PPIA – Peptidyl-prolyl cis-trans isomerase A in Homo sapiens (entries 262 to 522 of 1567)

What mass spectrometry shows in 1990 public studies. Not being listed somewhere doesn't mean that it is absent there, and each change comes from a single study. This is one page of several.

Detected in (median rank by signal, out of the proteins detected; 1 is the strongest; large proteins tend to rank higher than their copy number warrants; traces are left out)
tumor interstitial fluid: #14 of 1400 (2 studies, 11 to 16)
umbilical cord blood: #17 of 2200 (1 study)
KURAMOCHI cells: #26 of 5100 (1 study)
cardiac microtissue: #21 of 3300 (1 study)
cardiac organoids: #26 of 5200 (2 studies, 14 to 39)
MelJuSo cells: #26 of 5000 (2 studies, 11 to 41)
glioblastoma: #22 of 3400 (8 studies, middle half 20 to 26)
glioma stem cells: #31 of 7000 (3 studies, 8 to 47)
A549-ACE2 cells (Homo sapiens with Severe acute respiratory syndrome coronavirus 2): #28 of 5700 (3 studies, 23 to 70)
aortic smooth muscle cells: #27 of 5300 (1 study)
OCI cells: #20 of 2900 (1 study)
medulloblastoma tumor: #34 of 8300 (1 study)
circulating osteoprogenitor cells: #20 of 2900 (1 study)
colorectal adenoma: #27 of 5200 (2 studies, 23 to 31)
Huh7 cells (Homo sapiens with Dengue virus): #16 of 1800 (1 study)
iPSC-derived cardiomyocytes: #29 of 6000 (7 studies, 12 to 230)
B-ALL cells: #16 of 1800 (1 study)
Panc 10.05 cells: #28 of 5500 (1 study)
kidney organoids: #24 of 3800 (2 studies, 10 to 37)
colon organoids: #22 of 3300 (3 studies, 20 to 72)
skin organoid epidermis: #32 of 7100 (1 study)
gastric cancer cell lines: #33 of 7500 (1 study)
brainstem organoids: #21 of 3000 (1 study)
naive B cells: #22 of 3300 (2 studies, 21 to 23)
induced pluripotent stem cells: #32 of 7000 (20 studies, middle half 13 to 53)
Huh7 cells (Homo sapiens with Severe acute respiratory syndrome coronavirus 2): #30 of 5900 (2 studies, 22 to 37)
MKN45 cells: #19 of 2400 (1 study)
KG-1 cells: #30 of 6000 (1 study)
cortical neurons: #18 of 2200 (1 study)
MM6 cells: #30 of 5900 (1 study)
coronary artery endothelial cells: #24 of 3900 (4 studies, 5 to 200)
SNU-423 cells: #32 of 6600 (1 study)
A431 cells: #31 of 6200 (4 studies, 24 to 510)
OVSAHO cells: #28 of 5000 (1 study)
endometrium: #25 of 4000 (1 study)
AC16 cells: #32 of 6500 (2 studies, 23 to 41)
bone marrow plasma cells: #25 of 3900 (1 study)
thoracic aorta: #33 of 6800 (1 study)
HMC3 cells: #36 of 8100 (2 studies, 33 to 39)
hESC-derived organoids: #34 of 7200 (1 study)
dermal fibroblasts: #30 of 5300 (10 studies, middle half 16 to 83)
LS1034 cells: #36 of 7900 (1 study)
U2OS cells: #30 of 5400 (17 studies, middle half 18 to 38)
high-grade glioma: #24 of 3500 (2 studies, 18 to 30)
OCI-AML3 cells: #27 of 4300 (3 studies, 12 to 300)
U1 cells (Homo sapiens with Human immunodeficiency virus 1): #33 of 6400 (1 study)
umbilical vein endothelial cells: #26 of 4100 (6 studies, 14 to 67)
SET-2 cells: #32 of 5900 (1 study)
PLB-985 cells: #32 of 5900 (1 study)
MFM223 and MDA-MB-231 cells: #35 of 6900 (1 study)
CHLA-266 cells: #22 of 2700 (1 study)
RPE1 cells: #23 of 3000 (6 studies, 9 to 54)
CD4+ T cells: #22 of 2700 (5 studies, 14 to 160)
T cells: #26 of 3700 (7 studies, 2 to 98)
MDA-MB-231 cells: #28 of 4300 (38 studies, middle half 19 to 38)
intestinal organoid monolayers (Homo sapiens with microbial community): #34 of 6300 (1 study)
PEO1 cells: #34 of 6300 (1 study)
MRC-5 cells (Homo sapiens with Simian adenovirus Y25 with Severe acute respiratory syndrome coronavirus 2): #33 of 5900 (1 study)
MCF7 cells: #28 of 4100 (38 studies, middle half 15 to 63)
OCI-AML5 cells: #33 of 5900 (1 study)
diffuse intrinsic pontine glioma cells: #22 of 2600 (1 study)
EOL-1 cells: #33 of 5900 (1 study)
NCI-H1975 cells: #32 of 5500 (2 studies, 25 to 39)
thymus: #24 of 3100 (1 study)
CD8+ T cells: #20 of 2100 (5 studies, 9 to 33)
HaCaT cells: #21 of 2300 (10 studies, middle half 14 to 32)
CD34+ bone marrow cells: #28 of 4100 (1 study)
colon goblet cells: #36 of 6800 (1 study)
LX-2 cells: #38 of 7300 (2 studies, 14 to 61)
CFPAC-1 cells: #21 of 2300 (1 study)
dermal lymphatic endothelial cells: #30 of 4600 (1 study)
OECM-1 cells: #36 of 6700 (1 study)
LN-18 cells: #21 of 2300 (1 study)
SK-N-SH cells (Homo sapiens with Japanese encephalitis virus): #25 of 3200 (1 study)
Caco-2 cells (Homo sapiens with Severe acute respiratory syndrome coronavirus 2): #32 of 5200 (3 studies, 25 to 50)
SUM159PT cells: #33 of 5600 (6 studies, 14 to 68)
activated CD4+ T cells: #26 of 3400 (1 study)
HepG2 cells: #34 of 5800 (21 studies, middle half 21 to 52)
PL-21 cells: #34 of 5700 (1 study)
OCI-Ly1 cells: #40 of 7900 (1 study)
H1688 cells: #21 of 2200 (1 study)
JSQ-3 cells: #26 of 3300 (1 study)
HFF-1 cells: #32 of 4700 (4 studies, 13 to 84)
cultured cancer cells: #42 of 8300 (1 study)
451Lu cells: #29 of 4000 (1 study)
cytotrophoblast progenitor cells: #25 of 2900 (1 study)
germinal vesicle oocytes: #36 of 6000 (1 study)
iPSC-derived midbrain progenitor cells: #38 of 6700 (1 study)
SW1990 cells: #39 of 7000 (1 study)
differentiated SH-SY5Y cells: #17 of 1300 (1 study)
SK-OV-3 cells: #31 of 4400 (4 studies, 26 to 75)
tumor-associated macrophages: #32 of 4700 (2 studies)
SCC61 cells: #27 of 3300 (1 study)
Huh1 cells: #36 of 5900 (2 studies, 12 to 60)
ileum: #28 of 3500 (1 study)
SIG-M5 cells: #36 of 5800 (1 study)
SK-N-SH cells (Homo sapiens with West Nile virus): #27 of 3200 (1 study)
MCF10A cells: #28 of 3400 (11 studies, middle half 14 to 38)
HL-60 cells: #32 of 4600 (6 studies, 9 to 1800)
NBL-S cells: #30 of 3900 (1 study)
SK-HEP-1 cells: #29 of 3600 (1 study)
iPSC-derived astrocytes (Homo sapiens with JC polyomavirus): #42 of 7600 (1 study)
peripheral blood AML blasts: #36 of 5500 (1 study)
ML-2 cells: #37 of 5800 (1 study)
ME-1 cells: #37 of 5800 (1 study)
SCaBER cells: #36 of 5400 (1 study)
Kasumi-1 cells: #33 of 4500 (3 studies, 7 to 130)
astrocytes (Homo sapiens with Severe acute respiratory syndrome coronavirus 2): #37 of 5600 (1 study)
iPSC-derived podocytes: #29 of 3400 (1 study)
air-liquid interface bronchial epithelial cultures (Homo sapiens with Rhinovirus C): #22 of 1900 (1 study)
RCC4 cells: #40 of 6300 (1 study)
metastatic pancreatic ductal adenocarcinoma tumor: #42 of 7000 (1 study)
enteroids: #40 of 6300 (1 study)
lung adenocarcinoma: #35 of 4800 (2 studies, 32 to 38)
hippocampus: #32 of 4100 (4 studies, 14 to 68)
bone marrow mesenchymal stem cells: #32 of 4000 (3 studies, 7 to 38)
Ewing sarcoma xenograft tumors (Homo sapiens with Mus musculus): #38 of 5600 (1 study)
H1975 cells: #28 of 3000 (1 study)
osteoblasts: #43 of 7100 (1 study)
BLM cells: #45 of 7700 (1 study)
3D intestinal model (Homo sapiens with Entamoeba histolytica): #18 of 1200 (1 study)
Patu-T cells: #27 of 2800 (1 study)
pancreatic β-like cell spheroids: #25 of 2400 (1 study)
dentate gyrus: #36 of 4900 (1 study)
SD-1 cells: #39 of 5700 (1 study)
HCA2 fibroblasts: #23 of 2000 (1 study)
3D intestinal model: #17 of 1100 (1 study)
NB1 cells: #48 of 8300 (2 studies, 12 to 83)
pericytes: #42 of 6500 (1 study)
A549 cells: #41 of 6200 (31 studies, middle half 23 to 70)
transplanted colon organoids: #36 of 4700 (1 study)
parietal cortex: #32 of 3700 (1 study)
THP-1 cells (Homo sapiens with Semliki Forest virus): #37 of 4900 (1 study)
neuroepithelial stem cells: #30 of 3200 (1 study)
perirhinal cortex: #37 of 4900 (1 study)
UMRC-2 cells: #26 of 2400 (1 study)
2102Ep cells: #30 of 3200 (1 study)
pluripotent stem cells: #40 of 5600 (1 study)
epidermal keratinocytes: #29 of 2900 (3 studies, 19 to 170)
astrocytes: #34 of 4000 (3 studies, 34 to 64)
macrophages: #32 of 3600 (2 studies, 20 to 45)
medial ganglionic eminence: #15 of 760 (1 study)
WM-266-4 cells: #27 of 2500 (1 study)
MNT-1 cells: #42 of 5800 (2 studies, 10 to 73)
A549 cells (Homo sapiens with Influenza B virus): #40 of 5300 (1 study)
skin fibroblasts: #35 of 4100 (9 studies, middle half 20 to 45)
ovarian tumor: #47 of 7300 (3 studies, 22 to 53)
BJ-5ta cells: #44 of 6400 (1 study)
SK-MEL-147 cells: #49 of 8000 (1 study)
GAMG cells: #46 of 7000 (2 studies, 41 to 51)
RC-K8 cells: #49 of 7800 (1 study)
MRC-5 cells: #33 of 3500 (3 studies, 28 to 46)
pancreatic duct-like organoids: #40 of 5200 (2 studies, 31 to 49)
PC-3 cells: #42 of 5800 (10 studies, middle half 31 to 48)
B cells: #30 of 2900 (3 studies, 20 to 100)
epithelial cells: #30 of 2900 (1 study)
tumor pericytes: #42 of 5600 (1 study)
entorhinal cortex: #39 of 4800 (1 study)
epidermis of skin equivalent: #34 of 3700 (1 study)
HFE cells: #23 of 1700 (1 study)
HEL92.1.7 cells: #43 of 5800 (1 study)
skin-derived mast cells: #36 of 4100 (1 study)
iPSC-derived neural stem cells: #22 of 1500 (1 study)
cerebellar white matter: #17 of 890 (1 study)
A549 cells (Homo sapiens with Influenza A virus): #48 of 7100 (4 studies, 31 to 150)
H460 cells: #40 of 4800 (2 studies, 8 to 71)
SK-N-SH cells (Homo sapiens with Severe acute respiratory syndrome coronavirus 2): #39 of 4600 (1 study)
cerebral cortex: #39 of 4600 (6 studies, 13 to 110)
femoral artery: #35 of 3600 (1 study)
NCI-H1568 cells: #49 of 7200 (1 study)
Calu-3 cells: #50 of 7400 (2 studies, 5 to 95)
143B cells: #39 of 4500 (1 study)
spleen: #33 of 3200 (1 study)
NUGC-4 cells: #28 of 2300 (1 study)
iPSC-derived myoblasts: #44 of 5700 (1 study)
teratoma: #34 of 3400 (1 study)
MO3.13 cells: #25 of 1800 (4 studies, 14 to 98)
melanoma: #50 of 7300 (3 studies, 6 to 120)
KM12 cells: #44 of 5500 (2 studies, 43 to 44)
glioblastoma tumor: #33 of 3100 (1 study)
prostate tumor xenograft: #23 of 1500 (1 study)
esophageal epithelium: #30 of 2500 (1 study)
brain microvascular endothelial cells: #42 of 4900 (5 studies, 21 to 90)
neural stem cell spheroids: #31 of 2600 (1 study)
KYSE-270 cells: #55 of 8300 (1 study)
T24 cells: #40 of 4400 (4 studies, 21 to 1100)
embryonic stem cells: #51 of 7100 (6 studies, 8 to 270)
NCI-H838 cells: #34 of 3100 (1 study)
dorsal subventricular zone: #17 of 770 (1 study)
lateral ganglionic eminence: #17 of 770 (1 study)
striatum: #18 of 840 (1 study)
dental pulp stem cells: #41 of 4400 (1 study)
subplate: #18 of 830 (1 study)
tonsil: #38 of 3600 (2 studies, 21 to 54)
SK-N-SH cells: #36 of 3300 (1 study)
SK-N-BE(2) cells (Homo sapiens with Human alphaherpesvirus 3): #47 of 5600 (1 study)
iPSC-derived neuronal cells: #55 of 7600 (1 study)
UM-UC-3 cells: #40 of 4100 (2 studies, 20 to 61)
choroid plexus organoids: #50 of 6300 (1 study)
KBM-7 cells: #55 of 7500 (1 study)
thyroid gland: #40 of 4000 (3 studies, 33 to 110)
organotypic epidermis: #52 of 6700 (1 study)
U251 cells: #47 of 5400 (3 studies, 33 to 61)
CD8+ CAR-T cells: #51 of 6400 (1 study)
mesangial cells: #53 of 6800 (1 study)
dermal interstitial fluid: #23 of 1300 (1 study)
reticulocytes: #22 of 1200 (1 study)
lymph node: #29 of 2000 (1 study)
paraganglioma: #38 of 3500 (1 study)
HepAD38 cells: #43 of 4400 (1 study)
lung tumor: #45 of 4700 (5 studies, 12 to 270)
SiHa cells (Homo sapiens with Human papillomavirus type 16): #41 of 3900 (1 study)
intestinal epithelial cell monolayers: #49 of 5500 (1 study)
spinal cord: #19 of 820 (1 study)
SEM cells: #60 of 8100 (1 study)
hepatic progenitor cells: #39 of 3400 (1 study)
pancreatic tumor: #48 of 5100 (2 studies, 41 to 55)
MCF7 and T47D cells: #58 of 7400 (1 study)
DKFZ-BT66 cells: #51 of 5700 (1 study)
H1944 cells: #35 of 2700 (1 study)
platelets: #38 of 3100 (7 studies, 23 to 67)
HK-2 cells (Homo sapiens with Severe acute respiratory syndrome coronavirus 2): #45 of 4300 (1 study)
middle temporal gyrus: #39 of 3200 (1 study)
articular chondrocytes: #44 of 4000 (2 studies, 30 to 57)
AC16 cells (Homo sapiens with Severe acute respiratory syndrome coronavirus 2): #46 of 4400 (1 study)
myoblasts: #36 of 2700 (2 studies, 16 to 56)
adipose tissue mast cells: #38 of 3000 (1 study)
iPSC-derived neural stem cells (Homo sapiens with Dengue virus): #27 of 1500 (1 study)
frontal lobe: #38 of 3000 (1 study)
HPNE cells: #36 of 2600 (2 studies, 24 to 48)
Expi293F cells: #41 of 3400 (1 study)
granulosa cells: #44 of 4000 (4 studies, 27 to 100)
cerebellum: #43 of 3700 (5 studies, 18 to 94)
Purkinje cells: #41 of 3400 (1 study)
sensorimotor cortex: #40 of 3200 (1 study)
occipital cortex: #44 of 3800 (1 study)
OMM2.3 cells: #41 of 3300 (1 study)
dermal microvascular endothelial cells: #59 of 6700 (2 studies, 22 to 96)
PC-3 and PC-3M cells: #37 of 2600 (1 study)
endometrial stromal cells: #26 of 1300 (1 study)
RS4;11 cells: #56 of 5800 (1 study)
RMG-1 cells: #37 of 2500 (1 study)
iPSC-derived retinal pigment epithelium: #64 of 7600 (1 study)
HaCaT cells (Homo sapiens with Human alphaherpesvirus 1): #56 of 5800 (1 study)
lung: #40 of 2900 (10 studies, middle half 35 to 52)
UPMM3 cells: #42 of 3200 (1 study)
amnion: #34 of 2100 (1 study)
DKFZ-BT40 cells: #56 of 5600 (1 study)
meibomian gland carcinoma cells: #46 of 3800 (1 study)
menstrual blood-derived mesenchymal stem cells: #27 of 1300 (1 study)
UT-7 cells: #58 of 5900 (1 study)
luminal progenitor cells: #58 of 5800 (1 study)
RKO cells: #57 of 5600 (8 studies, middle half 44 to 210)
Caki-2 cells: #23 of 910 (1 study)
SNU-C5 cells (Homo sapiens with Escherichia coli): #73 of 9100 (1 study)
trophectoderm stem cells: #42 of 3000 (1 study)
SK-MEL-28 cells: #43 of 3100 (1 study)
dorsolateral prefrontal cortex: #41 of 2800 (1 study)
esophagus: #40 of 2800 (6 studies, 25 to 200)
pancreatic cancer cells: #61 of 6300 (3 studies, 53 to 440)
HEK293A cells: #51 of 4400 (1 study)